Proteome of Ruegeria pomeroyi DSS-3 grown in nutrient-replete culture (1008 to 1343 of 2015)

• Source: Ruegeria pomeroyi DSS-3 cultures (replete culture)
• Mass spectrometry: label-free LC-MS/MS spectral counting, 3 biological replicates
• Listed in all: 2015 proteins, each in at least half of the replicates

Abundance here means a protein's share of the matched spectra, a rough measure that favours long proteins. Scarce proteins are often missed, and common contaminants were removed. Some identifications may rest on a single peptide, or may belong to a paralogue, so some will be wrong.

Rank,Gene or accession,Protein,Amount (%)
1008,WP_044028557.1,hypothetical protein,0.032
1009,AAV94805.1,"carbon-monoxide dehydrogenase, small subunit",0.032
1010,AAV96225.1,"lipoprotein, putative",0.032
1011,AAV93900.1,dehydrogenase/transketolase family protein,0.032
1012,WP_011048629.1,thymidine phosphorylase,0.032
1013,WP_011049122.1,enoyl-CoA hydratase/isomerase family protein,0.032
1014,AAV94539.1,aminomethyl transferase family protein,0.03
1015,WP_044027802.1,formate dehydrogenase accessory sulfurtransferase FdhD,0.03
1016,AAV96514.1,"ferric iron ABC transporter, periplasmic ferric iron-binding protein",0.03
1017,dxs,1-deoxy-D-xylulose-5-phosphate synthase,0.03
1018,AAV93607.1,Ser/Thr protein phosphatase family protein,0.03
1019,WP_030003227.1,DEAD/DEAH box helicase,0.03
1020,AAV96660.1,hypothetical protein SPO3434,0.03
1021,WP_011048467.1,carboxymuconolactone decarboxylase family protein,0.03
1022,AAV96475.1,"transcriptional regulator, LysR family",0.03
1023,WP_011048351.1,glycosyltransferase family 2 protein,0.03
1024,WP_030003255.1,carboxylating nicotinate-nucleotide diphosphorylase,0.03
1025,AAV93458.1,cytochrome c family protein,0.03
1026,AAV94702.1,sterol carrier family protein,0.03
1027,AAV95820.1,hypothetical protein SPO2572,0.03
1028,AAV93998.1,GTP-binding protein Era,0.03
1029,AAV96345.1,"tonB domain protein, putative",0.03
1030,WP_011048196.1,ATP-binding cassette domain-containing protein,0.03
1031,WP_011048933.1,quinolinate synthase NadA,0.03
1032,WP_011048353.1,glycosyltransferase family 2 protein,0.03
1033,AAV95750.1,segregation and condensation protein B,0.03
1034,AAV95161.1,enoyl-CoA hydratase/isomerase family protein,0.03
1035,WP_011048847.1,alpha/beta hydrolase,0.03
1036,WP_011048417.1,HlyD family efflux transporter periplasmic adaptor subunit,0.03
1037,AAV95934.1,"iron ABC transporter, ATP-binding protein, putative",0.03
1038,AAV93456.1,"oxidoreductase, short chain dehydrogenase/reductase family",0.03
1039,AAV95343.1,TPR domain protein,0.03
1040,AAV94541.1,"paraquat-inducible protein, putative",0.03
1041,WP_011049202.1,cytochrome c oxidase accessory protein CcoG,0.03
1042,rpmF,Large ribosomal subunit protein bL32,0.03
1043,WP_044029369.1,YggS family pyridoxal phosphate-dependent enzyme,0.03
1044,WP_011048087.1,universal stress protein,0.03
1045,WP_011048450.1,HAD family hydrolase,0.03
1046,AAV96983.1,"HAD-superfamily hydrolase, subfamily IA, variant 1",0.03
1047,WP_011046178.1,penicillin-binding protein 2,0.03
1048,WP_011048577.1,hypothetical protein,0.03
1049,WP_011046032.1,glutathione S-transferase,0.03
1050,rppH,RNA pyrophosphohydrolase,0.03
1051,WP_011046213.1,tellurite resistance TerB family protein,0.03
1052,WP_011048802.1,protein TolQ,0.03
1053,WP_011048002.1,lytic transglycosylase domain-containing protein,0.03
1054,WP_030003210.1,NUDIX domain-containing protein,0.03
1055,AAV93570.1,histone deacetylase family protein,0.03
1056,AAV96065.1,kynureninase,0.03
1057,AAV94499.1,cell division protein FtsA,0.03
1058,WP_011046793.1,hypothetical protein,0.03
1059,WP_011047461.1,FkbM family methyltransferase,0.03
1060,CAY09516.1,unnamed protein product,0.03
1061,WP_011046782.1,hypothetical protein,0.028
1062,AAV96192.1,hypothetical protein SPO2951,0.028
1063,apt,Adenine phosphoribosyltransferase,0.028
1064,WP_030003235.1,hypothetical protein,0.028
1065,WP_044027748.1,prolyl aminopeptidase,0.028
1066,AAV94547.1,alkylhydroperoxidase AhpD family core domain protein,0.028
1067,WP_011048110.1,aerobic carbon-monoxide dehydrogenase large subunit,0.028
1068,WP_011046010.1,polyprenyl synthetase family protein,0.028
1069,WP_011046035.1,cytochrome c1,0.028
1070,AAV95222.1,bacterial transferase family protein,0.028
1071,WP_011046299.1,HAMP domain-containing histidine kinase,0.028
1072,AAV97559.1,mandelate racemase/muconate lactonizing enzyme family protein (plasmid),0.028
1073,AAV96990.1,hypothetical protein SPO3769,0.028
1074,WP_011046174.1,aminotransferase class I/II-fold pyridoxal phosphate-dependent enzyme,0.028
1075,AHB86006.1,hypothetical protein SPO0346a,0.028
1076,AAV94280.1,hypothetical protein SPO0976,0.028
1077,WP_011047568.1,ABC transporter ATP-binding protein,0.028
1078,rpsT,Small ribosomal subunit protein bS20,0.028
1079,WP_011048654.1,magnesium transporter,0.028
1080,WP_011045775.1,AAA family ATPase,0.028
1081,AAV94218.1,D-isomer specific 2-hydroxyacid dehydrogenase family protein,0.028
1082,WP_011049311.1,hypothetical protein,0.028
1083,WP_011047156.1,ferredoxin family protein,0.028
1084,WP_011048061.1,sarcosine oxidase subunit gamma,0.028
1085,WP_011046052.1,molybdenum cofactor biosynthesis protein B,0.028
1086,AAV93917.1,arginine decarboxylase,0.028
1087,WP_011048972.1,AMP-binding protein,0.028
1088,AAV96047.1,"cytosine deaminase, putative",0.028
1089,WP_011046312.1,membrane protein,0.028
1090,AAV95217.1,"transcriptional regulator, AraC family",0.028
1091,WP_011046864.1,Ppx/GppA family phosphatase,0.028
1092,rpsL,Small ribosomal subunit protein uS12,0.028
1093,WP_011049045.1,DNA mismatch repair endonuclease MutL,0.028
1094,AAV94070.1,glutamine synthetase family protein,0.028
1095,AAV96645.1,"ubiquinone biosynthesis hydroxylase, UbiH/UbiF/VisC/COQ6 family",0.028
1096,AAV96722.1,mechanosensitive ion channel family protein,0.028
1097,rimP,Ribosome maturation factor RimP,0.028
1098,WP_011046830.1,choline-sulfatase,0.028
1099,AAV95049.1,hypothetical protein SPO1770,0.028
1100,AAV94972.1,enoyl-CoA hydratase/isomerase family protein,0.028
1101,AAV95071.1,"DNA-binding protein, excisionase family",0.028
1102,gpmI,"2,3-bisphosphoglycerate-independent phosphoglycerate mutase",0.028
1103,WP_011047362.1,DegQ family serine endoprotease,0.028
1104,AAV96131.1,"glucans biosynthesis glucosyltransferase H, putative",0.028
1105,AAV94964.1,DNA-binding response regulator CtrA,0.028
1106,ubiG,Ubiquinone biosynthesis O-methyltransferase,0.028
1107,tgt,Queuine tRNA-ribosyltransferase,0.028
1108,AAV95688.1,"transcriptional regulator, GntR family",0.028
1109,AAV95968.1,hypothetical protein SPO2723,0.028
1110,AAV96411.1,prephenate dehydrogenase,0.028
1111,lpxD,UDP-3-O-acylglucosamine N-acyltransferase,0.028
1112,AAV95256.1,ornithine-acyl [acyl carrier protein] N-acyltransferase,0.028
1113,AAV94340.1,hypothetical protein SPO1037,0.028
1114,mnmG,tRNA uridine 5-carboxymethylaminomethyl modification enzyme MnmG,0.027
1115,WP_011049007.1,hypothetical protein,0.027
1116,WP_030003183.1,hypothetical protein,0.027
1117,AAV96144.1,TPR/sulfotransferase domain protein,0.027
1118,WP_011047788.1,DUF502 domain-containing protein,0.027
1119,AAV95829.1,"DNA-binding protein, putative",0.027
1120,AAV95318.1,6-phosphogluconolactonase,0.027
1121,AAV95494.1,AhpC/TSA family protein,0.027
1122,AAV96000.1,"hydrolase, NUDIX family",0.027
1123,WP_044029257.1,NAD(P)-dependent oxidoreductase,0.027
1124,WP_011049315.1,serine hydrolase,0.027
1125,AAV97078.1,hypothetical protein SPO3864,0.027
1126,AAV95421.1,molybdenum cofactor biosynthesis protein A,0.027
1127,AAV97555.1,"fatty oxidation complex, alpha subunit (plasmid)",0.027
1128,AAV94364.1,"serine/threonine protein phosphatase, putative",0.027
1129,WP_011047128.1,DsbA family oxidoreductase,0.027
1130,AAV96627.1,dimethylglycine dehydrogenase,0.027
1131,WP_011047485.1,hypothetical protein,0.027
1132,prfA,Peptide chain release factor 1,0.027
1133,WP_011241862.1,ribonuclease E/G,0.027
1134,psd,Phosphatidylserine decarboxylase proenzyme,0.027
1135,AAV96263.1,"aminotransferase, classes I and II",0.027
1136,AAV94225.1,"efflux transporter, RND family, MFP subunit",0.027
1137,WP_011047696.1,SDR family NAD(P)-dependent oxidoreductase,0.027
1138,WP_011046523.1,acyl-CoA dehydrogenase family protein,0.027
1139,WP_011046617.1,BamA/TamA family outer membrane protein,0.027
1140,AAV96495.1,methyltransferase-like protein,0.027
1141,WP_011047049.1,TerB family tellurite resistance protein,0.027
1142,AAV95957.1,hypothetical protein SPO2712,0.027
1143,WP_011049203.1,"cytochrome-c oxidase, cbb3-type subunit III",0.027
1144,rpsO,Small ribosomal subunit protein uS15,0.027
1145,AAV96851.1,"acetyltransferase, GNAT family",0.027
1146,gmk,Guanylate kinase,0.027
1147,AAV96037.1,phosphoglycolate phosphatase,0.027
1148,rpsP,Small ribosomal subunit protein bS16,0.027
1149,WP_011047601.1,Grx4 family monothiol glutaredoxin,0.027
1150,AHB86033.1,hypothetical protein SPO3498a,0.027
1151,AAV95167.1,"phosphoribosylformylglycinamidine synthase, PurS protein",0.027
1152,AAV97274.1,hypothetical protein SPOA0138 (plasmid),0.027
1153,WP_011046658.1,accessory factor UbiK family protein,0.027
1154,AAV96835.1,hypothetical protein SPO3611,0.027
1155,lexA,LexA repressor,0.027
1156,WP_011048639.1,NAD kinase,0.027
1157,AAV95844.1,5-aminolevulinic acid synthase,0.027
1158,AAV94423.1,lipoprotein releasing system transmembrane protein LolE,0.027
1159,AAV96172.1,hypothetical protein SPO2931,0.027
1160,AAV96105.1,,0.027
1161,WP_011047907.1,TRAP transporter permease,0.027
1162,AAV93730.1,hypothetical protein SPO0412,0.027
1163,AAV96913.1,"monooxygenase, putative",0.027
1164,WP_011049353.1,type I secretion target repeat-containing protein,0.027
1165,AAV94582.1,hypothetical protein SPO1290,0.027
1166,AAV94080.1,acyl-CoA dehydrogenase family protein,0.027
1167,AAV93925.1,"sugar ABC transporter, ATP-binding protein",0.027
1168,AAV95793.1,"transcriptional regulator, GntR family",0.027
1169,WP_011047933.1,acyl-CoA dehydrogenase family protein,0.027
1170,AAV95755.1,"deoxyguanosinetriphosphate triphosphohydrolase, putative",0.027
1171,WP_011047714.1,histidine phosphotransferase family protein,0.027
1172,WP_011047062.1,L-serine ammonia-lyase,0.027
1173,AAV97425.1,branched-chain amino acid aminotransferase (plasmid),0.027
1174,AAV96830.1,mandelate racemase/muconate lactonizing enzyme family protein,0.027
1175,AAV95856.1,hypothetical protein SPO2610,0.027
1176,WP_011046195.1,ATP-binding cassette domain-containing protein,0.027
1177,WP_011049537.1,SCO family protein,0.027
1178,AAV97473.1,hypothetical protein SPOA0341 (plasmid),0.027
1179,WP_011047496.1,"6,7-dimethyl-8-ribityllumazine synthase",0.025
1180,WP_011046393.1,FAD-binding oxidoreductase,0.025
1181,AAV96907.1,HpcH/HpaI aldolase family protein,0.025
1182,AAV94370.1,hypothetical protein SPO1070,0.025
1183,AAV97561.1,"oxidoreductase, zinc-binding dehydrogenase family (plasmid)",0.025
1184,WP_011048980.1,PAS-domain containing protein,0.025
1185,AAV94950.1,undecaprenyl diphosphate synthase,0.025
1186,WP_011045896.1,esterase-like activity of phytase family protein,0.025
1187,ruvB,Holliday junction branch migration complex subunit RuvB,0.025
1188,WP_011047796.1,DsbA family oxidoreductase,0.025
1189,AAV94132.1,hypothetical protein SPO0827,0.025
1190,AAV95027.1,"sarcosine oxidase, gamma subunit family",0.025
1191,AAV96110.1,"precorrin-6Y C5,15-methyltransferase (decarboxylating)",0.025
1192,WP_011046428.1,acyl-CoA synthetase,0.025
1193,AAV93369.1,3-deoxy-D-manno-octulosonate cytidylyltransferase,0.025
1194,AAV95048.1,hypothetical protein SPO1769,0.025
1195,WP_011045878.1,flavin-dependent oxidoreductase,0.025
1196,WP_011047762.1,hypothetical protein,0.025
1197,AAV94337.1,hypothetical protein SPO1033,0.025
1198,WP_011047121.1,cytochrome c oxidase subunit I,0.025
1199,AAV96198.1,"hydroxydechloroatrazine ethylaminohydrolase, putative",0.025
1200,WP_011046280.1,amino acid ABC transporter permease,0.025
1201,WP_011045835.1,RNA-binding protein,0.025
1202,WP_011046575.1,amino acid synthesis family protein,0.025
1203,rbfA,Ribosome-binding factor A,0.025
1204,AAV94695.1,ribosomal large subunit pseudouridine synthase D,0.025
1205,surE,5'-nucleotidase SurE,0.025
1206,WP_011049079.1,FAD-dependent oxidoreductase,0.025
1207,AAV94643.1,"glycyl-tRNA synthetase, alpha subunit",0.025
1208,WP_011048442.1,MBL fold metallo-hydrolase,0.025
1209,WP_011048204.1,MerR family transcriptional regulator,0.025
1210,AAV94596.1,"His/Glu/Gln/Arg/opine family ABC transporter, ATP-binding protein",0.025
1211,WP_011046083.1,DUF465 domain-containing protein,0.025
1212,AAV95043.1,transcription antitermination factor NusB,0.025
1213,AAV95390.1,no change,0.025
1214,AAV96718.1,hypothetical protein SPO3492,0.025
1215,WP_011047482.1,hypothetical protein,0.025
1216,WP_011046481.1,glycerol-3-phosphate dehydrogenase,0.025
1217,WP_011046311.1,glycosyltransferase family 4 protein,0.025
1218,AAV95179.1,hypothetical protein SPO1901,0.025
1219,WP_011047084.1,LuxR C-terminal-related transcriptional regulator,0.025
1220,WP_011049503.1,ornithine cyclodeaminase family protein,0.025
1221,WP_030003178.1,hypothetical protein,0.025
1222,WP_011049097.1,hypothetical protein,0.025
1223,AAV96736.1,hypothetical protein SPO3511,0.025
1224,WP_011047693.1,phosphotransferase,0.025
1225,WP_011048558.1,DUF427 domain-containing protein,0.025
1226,WP_011048937.1,GNAT family N-acetyltransferase,0.023
1227,AAV94435.1,hypothetical protein SPO1135,0.023
1228,pcm,Protein-L-isoaspartate O-methyltransferase,0.023
1229,AAV97178.1,"transcriptional regulator, LuxR family (plasmid)",0.023
1230,AAV95354.1,Trk system potassium uptake protein TrkA,0.023
1231,AAV95109.1,"branched-chain amino acid ABC transporter, periplasmic branched-chain amino acid binding protein",0.023
1232,WP_011046429.1,agmatinase,0.023
1233,WP_044028136.1,lipid-A-disaccharide synthase,0.023
1234,AAV93977.1,"ATP phosphoribosyltransferase, putative",0.023
1235,AAV96090.1,"BolA protein, truncation",0.023
1236,AAV93837.1,"glutamate/glutamine/aspartate/asparagine ABC transporter, permease protein",0.023
1237,AAV96653.1,"3,4-dihydroxy-2-butanone 4-phosphate synthase/GTP cyclohydrolase II",0.023
1238,AAV93464.1,hypothetical protein SPO0136,0.023
1239,AAV96302.1,"oxidoreductase, FAD-binding protein",0.023
1240,AAV95124.1,"oxidoreductase, molybdopterin-binding protein",0.023
1241,AAV94331.1,putative protein TIGR01244,0.023
1242,WP_011048614.1,MerR family DNA-binding transcriptional regulator,0.023
1243,AAV96372.1,hypothetical protein SPO3137,0.023
1244,AAV94557.1,"DNA-binding protein, putative",0.023
1245,WP_011049405.1,VacJ family lipoprotein,0.023
1246,WP_011047638.1,hypothetical protein,0.023
1247,WP_011047188.1,Rieske 2Fe-2S domain-containing protein,0.023
1248,AAV93606.1,uracil-DNA glycosylase,0.023
1249,AAV95741.1,membrane lipoprotein,0.023
1250,ihfB,Integration host factor subunit beta,0.023
1251,WP_011049044.1,DNA recombination protein RmuC,0.023
1252,WP_011045857.1,betaine-aldehyde dehydrogenase,0.023
1253,AAV94852.1,"citrate lyase, putative",0.023
1254,AAV95267.1,hypothetical protein SPO1991,0.023
1255,AAV94620.1,hypothetical protein SPO1331,0.023
1256,WP_011046896.1,23S rRNA (guanosine(2251)-2'-O)-methyltransferase RlmB,0.023
1257,WP_011047684.1,phosphate regulon transcriptional regulator PhoB,0.023
1258,WP_011046998.1,glutathione S-transferase,0.023
1259,WP_011046510.1,cyclase family protein,0.023
1260,AAV94202.1,"phenazine biosynthesis protein, PhzF family",0.023
1261,AAV94334.1,metallo-beta-lactamase family protein,0.023
1262,AAV93465.1,hypothetical protein SPO0137,0.023
1263,WP_011047044.1,ABC transporter permease subunit,0.023
1264,AAV93686.1,methylmalonyl-CoA mutase,0.023
1265,AHB86025.1,hypothetical protein SPO2341a,0.023
1266,WP_011048652.1,YmdB family metallophosphoesterase,0.023
1267,AAV93619.1,glycerophosphoryl diester phosphodiesterase family protein,0.023
1268,WP_044028377.1,alanine:cation symporter family protein,0.023
1269,AAV95718.1,agmatinase,0.023
1270,AAV95340.1,"benzoate-coenzyme A ligase, putative",0.023
1271,WP_011046013.1,response regulator,0.023
1272,WP_011049261.1,endonuclease III,0.023
1273,AAV93487.1,"DNA-binding response regulator, LuxR family",0.023
1274,AAV96343.1,peptidoglycan-associated lipoprotein,0.023
1275,AAV95084.1,hypothetical protein SPO1805,0.023
1276,AAV96594.2,deoxyribose-phosphate aldolase,0.023
1277,AAV96975.1,hypothetical protein SPO3754,0.023
1278,AAV94644.1,"methyltransferase, FkbM family",0.023
1279,WP_011047752.1,Rrf2 family transcriptional regulator,0.023
1280,AAV96212.1,hypothetical protein SPO2974,0.023
1281,AAV96985.1,glutathione S-transferase family protein,0.023
1282,WP_011048765.1,SURF1 family protein,0.023
1283,AAV94563.1,hypothetical protein SPO1271,0.021
1284,WP_011046482.1,alpha/beta fold hydrolase,0.021
1285,AAV96022.1,"lipoprotein, putative",0.021
1286,AAV96349.2,hypothetical protein SPO3114,0.021
1287,mutM,Formamidopyrimidine-DNA glycosylase,0.021
1288,AAV94237.1,methylmalonyl-CoA epimerase,0.021
1289,AHB86017.1,hypothetical protein SPO1310a,0.021
1290,AAV96875.1,hypothetical protein SPO3652,0.021
1291,AAV95572.1,"lipid A biosynthesis lauroyl acyltransferase, putative",0.021
1292,WP_011046836.1,DUF465 domain-containing protein,0.021
1293,WP_011046812.1,hypothetical protein,0.021
1294,AAV93598.1,MiaB-like tRNA modifying enzyme,0.021
1295,AAV95895.1,"methyltransferase, FkbM family",0.021
1296,WP_011048376.1,DNA repair protein RadA,0.021
1297,AAV94911.1,DNA-binding response regulator,0.021
1298,WP_011048989.1,glutathione S-transferase,0.021
1299,AAV95582.1,protein-export membrane protein SecF,0.021
1300,CBG04033.1,unnamed protein product,0.021
1301,CBV29246.1,unnamed protein product,0.021
1302,AAV95330.1,glutathione S-transferase family protein,0.021
1303,WP_011048498.1,DNA alkylation repair protein,0.021
1304,AAV96057.2,"peptide/nickel/opine uptake family ABC transporter, permease protein",0.021
1305,AAV94794.1,"DNA-binding response regulator, LuxR family",0.021
1306,AAV95250.1,"autoinducer-binding transcriptional regulator, LuxR family",0.021
1307,WP_011047765.1,MBL fold metallo-hydrolase,0.021
1308,WP_011046820.1,tripartite tricarboxylate transporter substrate binding protein,0.021
1309,WP_011048031.1,DsbE family thiol:disulfide interchange protein,0.021
1310,AAV97390.1,"ribose ABC transporter, periplasmic ribose-binding protein (plasmid)",0.021
1311,rnc,Ribonuclease 3,0.021
1312,AAV94199.1,hypothetical protein SPO0894,0.021
1313,AAV96737.1,hypothetical protein SPO3512,0.021
1314,dmdA,Dimethylsulfoniopropionate demethylase DmdA,0.021
1315,AAV96980.1,molybdenum cofactor biosynthesis domain protein,0.021
1316,AAV94786.1,"hydrolase, alpha/beta fold family",0.021
1317,WP_011048612.1,MerR family DNA-binding transcriptional regulator,0.021
1318,AAV94555.1,hypothetical protein SPO1263,0.021
1319,AAV96577.1,hypothetical protein SPO3350,0.021
1320,AAV96238.1,hypothetical protein SPO3000,0.021
1321,WP_011241790.1,hypothetical protein,0.021
1322,WP_011047998.1,YceI family protein,0.021
1323,WP_011048511.1,M20 family metallopeptidase,0.021
1324,rpsR,Small ribosomal subunit protein bS18,0.021
1325,WP_044028577.1,DUF1636 domain-containing protein,0.021
1326,rpmA,Large ribosomal subunit protein bL27,0.021
1327,AAV96793.1,hypothetical protein SPO3568,0.021
1328,AAV93362.2,ErfK/YbiS/YcfS/YnhG family protein,0.021
1329,AAV94118.1,"L-lactate dehydrogenase, putative",0.021
1330,AAV97558.1,"transcriptional regulator, ArsR family (plasmid)",0.021
1331,WP_011046099.1,FtsX-like permease family protein,0.021
1332,AAV95293.1,"methyltransferase, FkbM family",0.021
1333,AAV95358.1,nitrogen regulation protein NtrC,0.021
1334,AAV93833.1,ribosomal large subunit pseudouridine synthase C,0.021
1335,AAV96466.1,pyruvate dehydrogenase complex repressor,0.021
1336,WP_011045990.1,alanine dehydrogenase,0.021
1337,4IZD,"Chain A, Enoyl-CoA hydratase/isomerase family protein",0.021
1338,WP_011046761.1,acetyl-CoA acetyltransferase,0.021
1339,AAV95447.1,hypothetical protein SPO2180,0.021
1340,AAV94048.1,"transcriptional regulator, TetR family",0.021
1341,AAV95035.1,capsular polysaccharide export protein KpsC,0.021
1342,AAV93597.1,diaminopimelate epimerase,0.021
1343,AAV97575.1,beta-hydroxyacyl-(acyl-carrier-protein) dehydratase FabA (plasmid),0.021